## sn-glycerol-3-phosphate-binding periplasmic protein UgpB (ugpB), Escherichia coli

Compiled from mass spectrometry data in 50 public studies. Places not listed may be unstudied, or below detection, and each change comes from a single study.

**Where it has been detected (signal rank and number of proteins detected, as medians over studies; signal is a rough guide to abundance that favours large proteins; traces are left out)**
biofilm	no. 390 of 2100 (2 studies, 230 to 560)
bdelloplasts (Escherichia coli with Bdellovibrio bacteriovorus)	no. 390 of 670 (1 study)
adhered cells	no. 500 of 1000 (1 study)
cultured cells (Escherichia coli with Piromyces finnis)	no. 620 of 1600 (1 study)
cultured cells	no. 700 of 1800 (43 studies, middle half 480 to 990)
cultured cells (Escherichia coli with Escherichia phage hildybeyeler)	no. 1200 of 2400 (1 study)
cultured cells (Escherichia coli with Escherichia virus T7)	no. 1400 of 2700 (1 study)

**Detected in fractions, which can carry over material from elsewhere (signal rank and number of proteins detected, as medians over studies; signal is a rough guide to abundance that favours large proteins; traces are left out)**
colony biofilm, outer membrane and extracellular matrix	no. 140 of 610 (1 study)

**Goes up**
Escherichia coli K-12 cells growing in LB; 90 min outgrowth vs stationary phase (0 min): 1.6× (n=2)
Escherichia coli K-12 cultures grown in LB; carbon starvation (4 h in M9 salts without carbon) vs exponential growth in LB: 1.9× (n=2)
engineered formatotrophic Escherichia coli K4 strains carrying the mevalonate pathway plasmid; K4M* strain vs K4e parental strain, during mevalonate production: 2.5× (n=4)
engineered formatotrophic Escherichia coli K4 strains carrying the mevalonate pathway plasmid; evolved K4Me1 vs K4e parental strain, during mevalonate production: 3× (n=4)
engineered formatotrophic Escherichia coli K4 strains; K4M* strain vs K4e parental strain: 3.9× (n=3)
engineered formatotrophic Escherichia coli K4 strains; evolved K4Me1 vs K4e parental strain: 4.4× (n=3)
engineered formatotrophic Escherichia coli K4 strains; evolved K4Me2 vs K4e parental strain: 4.9× (n=3)
Escherichia coli BW25113 cells grown in Mueller Hinton broth, stationary phase; tolC ybjP double deletion vs wild type, stationary phase: 1.6× (n=3)

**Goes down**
Escherichia coli cells; pta mutant vs wild type: 2.6× (n=3)
Escherichia coli K-12 cells; editing-deficient IleRS vs wild-type IleRS, both with clpB deletion and valine added: 1.7× (n=4)
Escherichia coli W3110 Δrha cells carrying a rhamnose-inducible expression vector, grown in LB; periplasmic hGH production (DsbA signal peptide) vs empty vector: quantified only in empty vector (n=3)
Escherichia coli W3110 Δrha cells carrying a rhamnose-inducible expression vector, grown in LB; periplasmic hGH production (Hbp signal peptide) vs empty vector: quantified only in empty vector (n=3)
Escherichia coli W3110 Δrha cells carrying a rhamnose-inducible expression vector, grown in LB; periplasmic hGH production (OmpA signal peptide) vs empty vector: quantified only in empty vector (n=3)
Escherichia coli W3110 Δrha cells carrying a rhamnose-inducible expression vector, grown in LB; periplasmic hGH production (PhoA signal peptide) vs empty vector: quantified only in empty vector (n=3)
uropathogenic Escherichia coli CFT073 cells grown in MOPS glucose minimal medium; fur deletion vs wild type, anaerobic growth: 1.8× (n=3)
Escherichia coli K-12 DH5α cells grown in M9LB medium; early stationary phase vs exponential phase: 1.7× (n=3)
Escherichia coli K-12 MG1655 cells grown in Gutnick minimal medium and nitrogen-starved for 24 h; hfq deletion vs wild type: 2.1× (n=3)
Escherichia coli K-12 MG1655 cultures; lon E240K suppressor vs rnpA49 parent, both at 30 C: 1.9× (n=2)
Escherichia coli K-12 MG1655 cultures; lon E240K suppressor vs rnpA49 parent, both at 40 C: 1.9× (n=2)
Escherichia coli BW25113 cells grown in M9 minimal medium; glucose plus casamino acids vs glucose only, wild type: 1.6× (n=3)
Escherichia coli cells grown in M9 minimal medium; glucose plus casamino acids vs glucose only, strain LY177: 2× (n=3)
engineered E. coli strain MX203 cultures; 0.05 mM IPTG vs no IPTG, phaB plasmid: 2× (n=3)